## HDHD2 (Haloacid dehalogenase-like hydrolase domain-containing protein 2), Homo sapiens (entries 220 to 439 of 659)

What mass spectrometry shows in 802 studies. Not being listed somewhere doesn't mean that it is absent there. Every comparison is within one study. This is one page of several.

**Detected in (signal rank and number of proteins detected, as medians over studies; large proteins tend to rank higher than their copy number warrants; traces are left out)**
Flp-In 293 cells: no. 2700 of 7700 (1 study)
IMR-90 cells: no. 2600 of 7500 (1 study)
pancreatic islets: no. 2100 of 4700 (3 studies, 1400 to 3300)
BT-474 cells: no. 2300 of 5800 (4 studies, 2200 to 2800)
PeTa cells: no. 1900 of 3700 (1 study)
iPSC-derived myoblasts: no. 2300 of 5700 (1 study)
carotid artery: no. 1400 of 2200 (1 study)
germinal vesicle oocytes: no. 2400 of 6000 (1 study)
cytotrophoblast progenitor cells: no. 1700 of 2900 (1 study)
pancreatic duct-like organoids: no. 2200 of 5200 (2 studies, 1900 to 2600)
breast: no. 2400 of 5900 (3 studies, 1100 to 2700)
lymph node: no. 1400 of 2000 (1 study)
PEER cells: no. 1800 of 3400 (1 study)
MOLM-13 cells: no. 2700 of 7600 (2 studies, 2200 to 3200)
hepatocyte spheroids: no. 1800 of 3400 (2 studies)
SH-SY5Y cells: no. 2700 of 7500 (12 studies, middle half 2100 to 3200)
liver endothelial cells: no. 2900 of 8400 (1 study)
valve interstitial cells: no. 2700 of 7600 (1 study)
cardiac microtissue: no. 1800 of 3300 (1 study)
A673 cells: no. 2400 of 5900 (2 studies, 2300 to 2600)
HPB-ALL cells: no. 1800 of 3200 (1 study)
lentoid bodies: no. 2900 of 8700 (1 study)
JeKo-1 cells: no. 2400 of 5500 (1 study)
femoral artery: no. 1900 of 3600 (1 study)
colon: no. 2100 of 4600 (4 studies, 1000 to 2800)
LP-1 cells: no. 2900 of 8100 (1 study)
monocytes (Homo sapiens with Zika virus): no. 1700 of 2800 (1 study)
MCF-7 cells: no. 2600 of 6600 (15 studies, middle half 2300 to 4100)
synovial fibroblasts: no. 2500 of 6000 (1 study)
CD8+ CAR-T cells: no. 2600 of 6400 (1 study)
SKM-1 cells: no. 2500 of 6000 (1 study)
aortic endothelial cells: no. 3000 of 8600 (1 study)
cancer-associated fibroblasts: no. 2700 of 6700 (2 studies, 2400 to 2900)
THP-1 macrophages: no. 2400 of 5200 (6 studies, 1500 to 3200)
breast tumor: no. 2200 of 4600 (5 studies, 1700 to 2900)
ventricular zone: no. 1700 of 2600 (1 study)
Mono-Mac-6 cells: no. 2500 of 6000 (1 study)
diffuse intrinsic pontine glioma cells: no. 2100 of 4100 (1 study)
ovarian tumor: no. 2800 of 7300 (3 studies, 2500 to 4500)
dermal fibroblasts: no. 2600 of 6400 (3 studies, 750 to 2700)
infrarenal aorta: no. 1600 of 2300 (1 study)
BT-20 cells: no. 2100 of 4000 (1 study)
exocrine pancreas: no. 2500 of 5800 (2 studies, 1700 to 3400)
pelvis: no. 2500 of 5400 (1 study)
HEK293 Flp-In cells: no. 3100 of 8400 (1 study)
QBI-293 cells: no. 2800 of 7000 (1 study)
differentiated neural progenitor cells: no. 2600 of 5900 (1 study)
HaCaT cells: no. 3100 of 8400 (3 studies, 2800 to 5200)
BT40 cells: no. 2300 of 4600 (1 study)
iris: no. 1800 of 2800 (1 study)
liver metastasis: no. 2800 of 7000 (1 study)
rectal cancer: no. 2100 of 4000 (1 study)
KMS-34 cells: no. 2300 of 4700 (1 study)
anus: no. 1700 of 2600 (1 study)
iPS cells: no. 2200 of 4300 (3 studies, 2100 to 2700)
WM239A cells: no. 2900 of 7200 (1 study)
bronchoalveolar lavage fluid: no. 2300 of 4600 (1 study)
HUVEC: no. 2900 of 7500 (4 studies, 2600 to 3900)
OCI-AML5 cells: no. 2600 of 5900 (1 study)
brainstem organoids: no. 1900 of 3000 (1 study)
skull bone marrow: no. 2300 of 4300 (1 study)
granulosa cells: no. 2500 of 5200 (2 studies, 1800 to 3100)
Ewing sarcoma cells: no. 2900 of 7300 (1 study)
SIG-M5 cells: no. 2600 of 5800 (1 study)
jejunal mucosa: no. 2800 of 6400 (1 study)
T47D cells: no. 2600 of 5600 (5 studies, 2000 to 4000)
HMEC-1 cells: no. 2000 of 3300 (1 study)
KCNR cells: no. 3200 of 8700 (1 study)
circulating osteoprogenitor cells: no. 1800 of 2900 (1 study)
SCaBER cells: no. 2500 of 5400 (1 study)
LS180 cells: no. 3600 of 11000 (1 study)
endometrium: no. 2200 of 4000 (1 study)
blood outgrowth endothelial cells: no. 3200 of 8300 (1 study)
iPSC-derived astrocytes (Homo sapiens with JC polyomavirus): no. 3000 of 7600 (1 study)
UM-UC-3 cells: no. 2200 of 4100 (2 studies, 1400 to 3100)
colon submucosa/wall: no. 1900 of 3000 (1 study)
glomerulus: no. 1900 of 2900 (2 studies, 1200 to 2500)
SW1463 cells: no. 3200 of 8600 (1 study)
RD cells (Homo sapiens with Enterovirus A71): no. 1800 of 2600 (1 study)
coronary artery smooth muscle cells: no. 2100 of 3600 (2 studies, 1900 to 2300)
THP-1 cells (Homo sapiens with Mycobacterium marinum): no. 1900 of 3100 (1 study)
aortic smooth muscle cells: no. 2500 of 5300 (1 study)
adipose tissue mast cells: no. 1900 of 3000 (1 study)
stem cell-derived cerebral organoids: no. 2600 of 5600 (1 study)
mammary xenograft tumor (Homo sapiens with Mus musculus): no. 3200 of 8100 (1 study)
LOUCY cells: no. 2100 of 3600 (1 study)
right atrial appendage: no. 2200 of 3900 (1 study)
ChiPS4 cells: no. 2200 of 3900 (1 study)
HT-29 cells: no. 3400 of 9100 (3 studies, 2800 to 4200)
U2OS cells: no. 2900 of 6700 (11 studies, middle half 2400 to 3700)
Kasumi-1 cells: no. 2400 of 4500 (3 studies, 1500 to 2500)
MM.1S cells: no. 2700 of 5600 (8 studies, middle half 2300 to 2900)
neural stem cells: no. 3300 of 8400 (2 studies, 2800 to 3700)
mesenchymal stem cells: no. 3100 of 7500 (1 study)
HLE-B3 cells: no. 2400 of 4600 (1 study)
pluripotent stem cells: no. 2700 of 5600 (1 study)
HEL92.1.7 cells: no. 2700 of 5800 (1 study)
NT2-D1 cells: no. 2500 of 4800 (1 study)
testis: no. 2200 of 3900 (2 studies, 1000 to 3500)
cardiac endothelial cells: no. 3300 of 8400 (1 study)
pelvis bone marrow: no. 2700 of 5500 (1 study)
HL-60 cells: no. 2700 of 5700 (3 studies, 1800 to 3500)
2-cell embryo: no. 2800 of 6100 (1 study)
Hs 578T cells: no. 2700 of 5500 (1 study)
SK-N-BE(2)-C cells: no. 2500 of 4700 (1 study)
TT cells: no. 3300 of 8100 (1 study)
myotubes: no. 2500 of 4800 (1 study)
DLD-1 cells: no. 3400 of 8900 (3 studies, 3200 to 4000)
jejunal enterocytes: no. 2900 of 6200 (1 study)
melanoma: no. 3100 of 7300 (3 studies, 2900 to 4100)
U-937 cells: no. 2900 of 6100 (4 studies, 2000 to 4200)
brain endothelial cells: no. 3400 of 8500 (1 study)
bone marrow mesenchymal progenitor cells: no. 2200 of 3500 (1 study)
KG-1 cells: no. 2900 of 6000 (1 study)
monocytes: no. 2100 of 3400 (2 studies, 1800 to 2500)
pericytes (Homo sapiens with Human immunodeficiency virus 1 with Severe acute respiratory syndrome coronavirus 2): no. 3000 of 6500 (1 study)
CCRF-CEM cells: no. 2200 of 3600 (1 study)
retinal pigment epithelium: no. 3100 of 7100 (1 study)
T cells: no. 2200 of 3500 (4 studies, 1600 to 2900)
hTERT RPE-1 cells: no. 3300 of 7800 (2 studies, 1700 to 4900)
occipital artery: no. 2400 of 4200 (1 study)
T-REx-293 cells: no. 3500 of 8900 (1 study)
CD4+ T cells: no. 3300 of 7700 (3 studies, 1800 to 5300)
P12-ICHIKAWA cells: no. 2200 of 3300 (1 study)
Huh7 cells: no. 3600 of 9000 (4 studies, 3500 to 5300)
HFF-1 cells: no. 3100 of 6500 (2 studies, 2300 to 3800)
bone marrow mesenchymal stromal cells: no. 2900 of 5800 (1 study)
MEG-01 cells: no. 3200 of 7300 (2 studies, 3100 to 3400)
myoblasts (Homo sapiens with Zika virus): no. 2200 of 3300 (1 study)
acute myeloid leukemia cells: no. 2500 of 4300 (1 study)
kidney organoids: no. 2500 of 4200 (1 study)
HEK293T cells: no. 3000 of 6300 (27 studies, middle half 2400 to 3400)
D283 Med cells: no. 3700 of 9600 (1 study)
HSB-2 cells: no. 2200 of 3300 (1 study)
UT-7 cells: no. 2900 of 5900 (1 study)
GSC456 glioblastoma stem cells: no. 3200 of 7000 (1 study)
HaCaT cells (Homo sapiens with Human alphaherpesvirus 1): no. 2900 of 5800 (1 study)
pericytes (Homo sapiens with Severe acute respiratory syndrome coronavirus 2): no. 3100 of 6500 (1 study)
jejunal enteroids: no. 3100 of 6700 (1 study)
pericytes: no. 3100 of 6500 (1 study)
HepG2 cells: no. 3300 of 7400 (14 studies, middle half 2600 to 4200)
lymphoma cell lines: no. 3700 of 9100 (1 study)
lung endothelial cells: no. 3600 of 8500 (1 study)
MAST109 cells: no. 3600 of 8700 (1 study)
H4 cells: no. 2800 of 5100 (1 study)
A2780 cells: no. 3100 of 6100 (4 studies, 1400 to 3700)
AML blasts: no. 3000 of 5800 (2 studies, 1700 to 4300)
LUHMES cells: no. 2700 of 4700 (2 studies, 2100 to 3400)
NB4 cells: no. 3100 of 6000 (1 study)
Ewing sarcoma xenograft tumors (Homo sapiens with Mus musculus): no. 3000 of 5600 (1 study)
T-ALL cells: no. 3400 of 7500 (1 study)
peripheral blood AML blasts: no. 3000 of 5500 (1 study)
MIA PaCa-2 cells: no. 3300 of 6900 (4 studies, 3100 to 4600)
iPSC-derived podocytes: no. 2300 of 3400 (1 study)
MOLT-16 cells: no. 2300 of 3400 (1 study)
THP-1 macrophages (Homo sapiens with Vaccinia virus): no. 3400 of 7200 (1 study)
U-87 MG cells: no. 3400 of 7400 (3 studies, 1700 to 4700)
PSN1 cells: no. 3800 of 8900 (1 study)
limbal epithelial stem cells: no. 2600 of 4100 (1 study)
olfactory mucosa: no. 2300 of 3300 (1 study)
BJ-5ta cells: no. 3200 of 6400 (1 study)
colorectal tumor: no. 3100 of 6100 (3 studies, 1500 to 3300)
A549-ACE2 cells (Homo sapiens with Severe acute respiratory syndrome coronavirus 2): no. 2900 of 5200 (1 study)
kidney tubular epithelial cells: no. 3900 of 9200 (1 study)
hepatic progenitor cells: no. 2300 of 3400 (1 study)
NIH:OVCAR-3 cells: no. 2800 of 4900 (1 study)
OVCAR-3 cells: no. 3800 of 8700 (2 studies, 2800 to 4800)
RKO cells: no. 3500 of 7300 (1 study)
Mast97 cells: no. 3800 of 8700 (1 study)
NALM-6 cells: no. 3700 of 8100 (1 study)
bronchial epithelial cells (Homo sapiens with Severe acute respiratory syndrome coronavirus 2): no. 3000 of 5400 (1 study)
A549-ACE2 cells: no. 2900 of 5100 (1 study)
LS174T cells: no. 2400 of 3500 (1 study)
bronchial epithelial cells: no. 3000 of 5500 (1 study)
K562 cells: no. 3400 of 6900 (13 studies, middle half 2700 to 3500)
Huh7 xenograft tumor (Homo sapiens with Mus musculus): no. 2700 of 4400 (1 study)
BT-549 cells: no. 3400 of 7000 (3 studies, 2700 to 4200)
astrocytes: no. 2800 of 4800 (2 studies, 2200 to 3400)
ES-2 cells: no. 2900 of 4800 (1 study)
HUVEC-CS cells: no. 3200 of 5900 (1 study)
CaOV3 cells: no. 2900 of 5000 (1 study)
mature monocyte-derived dendritic cells: no. 2500 of 3800 (1 study)
KURAMOCHI cells: no. 3000 of 5100 (1 study)
bronchial epithelial cells (Homo sapiens with Severe acute respiratory syndrome-related coronavirus): no. 3100 of 5400 (1 study)
endothelial colony forming cells: no. 3800 of 8300 (1 study)
OCI-AML2 cells: no. 3000 of 5200 (2 studies)
mature monocyte-derived dendritic cells (Homo sapiens with human herpesvirus 1): no. 2600 of 3800 (1 study)
patient-derived glioblastoma cells: no. 2700 of 4100 (1 study)
SK-N-BE(2) cells: no. 3600 of 7600 (1 study)
kidney endothelial cells: no. 3800 of 8500 (1 study)
SD-1 cells: no. 3200 of 5700 (1 study)
U1 cells (Homo sapiens with Human immunodeficiency virus 1): no. 3400 of 6400 (1 study)
kidney tubules: no. 2900 of 5000 (1 study)
cultured breast cell line: no. 3500 of 6900 (1 study)
A375 cells: no. 3300 of 6200 (7 studies, 2200 to 4100)
iPSC-derived cardioids: no. 2900 of 4600 (1 study)
umbilical vein endothelial cells: no. 3300 of 6200 (2 studies, 3000 to 3600)
lung tumor: no. 3500 of 6600 (3 studies, 2900 to 4400)
PLB-985 cells: no. 3300 of 5900 (1 study)
iPSC-derived endothelial cells: no. 3500 of 6700 (1 study)
HFFF-TERT fibroblasts (Homo sapiens with human cytomegalovirus): no. 3600 of 7300 (1 study)
iPSC-derived midbrain progenitor cells: no. 3500 of 6700 (1 study)
dental pulp stem cells: no. 2800 of 4400 (1 study)
monocyte-derived mature dendritic cells: no. 2700 of 3900 (1 study)
AC16 cells: no. 3500 of 6500 (2 studies, 3300 to 3600)
iPSC-derived cardiac cells: no. 3600 of 6800 (1 study)
craniopharyngioma: no. 3100 of 5300 (1 study)
H9 embryonic stem cells: no. 2900 of 4600 (1 study)
lung adenocarcinoma cells: no. 3600 of 7100 (2 studies, 3500 to 3700)
bone marrow plasma cells: no. 3000 of 4900 (2 studies, 2400 to 3700)
SK-MEL-28 cells: no. 4500 of 11000 (1 study)
fibroblasts (Homo sapiens with Murine respirovirus): no. 3700 of 7300 (1 study)
astrocytes (Homo sapiens with Severe acute respiratory syndrome coronavirus 2): no. 3200 of 5600 (1 study)
skin-derived mast cells: no. 2800 of 4100 (1 study)
SUM159PT cells: no. 3200 of 5600 (3 studies, 3000 to 4000)
SK-OV-3 cells: no. 3000 of 4900 (1 study)
MOLT-4 cells: no. 3400 of 6100 (1 study)
bone marrow mesenchymal stem cells: no. 3200 of 5500 (2 studies, 2300 to 4100)
oral squamous cell carcinoma: no. 2900 of 4600 (1 study)
tumor: no. 3400 of 6200 (1 study)